TG 18:2_22:6_24:6

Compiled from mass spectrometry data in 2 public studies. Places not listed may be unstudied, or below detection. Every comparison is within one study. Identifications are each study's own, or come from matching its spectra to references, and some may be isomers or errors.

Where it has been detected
liver (Mus musculus) | 2 studies

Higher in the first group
liver of female fetuses of C57BL/6JRj mice at gestation day 17; maternal LPS (12 h) vs vehicle: 2-fold (n=8)

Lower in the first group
liver of 8-10 week old male C57BL/6J mice; Fads2 knockout vs wild type: 12-fold (n=3)